== Epha2, receptor protein-tyrosine kinase in Cricetulus griseus ==

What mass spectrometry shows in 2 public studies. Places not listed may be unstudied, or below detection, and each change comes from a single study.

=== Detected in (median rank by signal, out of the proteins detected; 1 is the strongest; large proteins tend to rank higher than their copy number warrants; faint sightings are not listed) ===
CHO-K1GS cells; no. 530 of 4700 (1 study)
CHO-K1 cells; no. 1800 of 5000 (2 studies, 1600 to 2000)

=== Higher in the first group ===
temperature shift to 31 °C (24 h after shift) vs 37 °C control, in monoclonal antibody-producing CHO-K1 cells grown in serum-free suspension culture: 1.6x (n=3)